## Arabidopsis thaliana HRD3A – ERAD-associated E3 ubiquitin-protein ligase component HRD3A [Q9LM25]

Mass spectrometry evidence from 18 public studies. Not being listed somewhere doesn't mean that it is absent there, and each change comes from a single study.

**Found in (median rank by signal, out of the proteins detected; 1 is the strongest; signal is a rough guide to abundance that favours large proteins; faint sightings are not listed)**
seed: #2600 of 7800 (1 study)
leaf: #1900 of 3800 (2 studies, 1500 to 2300)
leaf epidermis (Arabidopsis thaliana with Fusarium graminearum): #2000 of 3600 (1 study)
root: #2800 of 7100 (4 studies, 890 to 4200)
whole plant: #2400 of 4900 (3 studies, 2100 to 4700)
dry seed: #1900 of 2800 (1 study)
seedling: #2700 of 5100 (4 studies, 2000 to 3300)
leaf epidermis: #2300 of 3700 (1 study)
shoot: #3000 of 6000 (3 studies, 2500 to 4300)

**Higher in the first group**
pNHP1 line vs wild type [leaves of 28-day-old Arabidopsis thaliana plants]: 2× (n=3)
pNHP2 line vs wild type [leaves of 28-day-old Arabidopsis thaliana plants]: 1.9× (n=3)
Cvi-0 vs Col-0, imbibed seeds, monosomal fraction [seeds of Arabidopsis thaliana accession Cvi-0 vs seeds of Arabidopsis thaliana accession Col-0]: 2.4× (n=3)

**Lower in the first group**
carbon starvation vs control with carbon [Arabidopsis thaliana Col-0 plants]: 2× (n=4)
nitrogen starvation vs control with nitrogen [Arabidopsis thaliana Col-0 plants]: 2.1× (n=4)
nitrogen starvation vs control with nitrogen, in atg8 nine-gene mutant [Arabidopsis thaliana plants]: 2× (n=4)

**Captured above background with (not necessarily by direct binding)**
AHA-labelled click enrichment vs no-AHA control [click-enriched newly synthesized proteins from Arabidopsis thaliana seedlings]: 3.1× (n=4)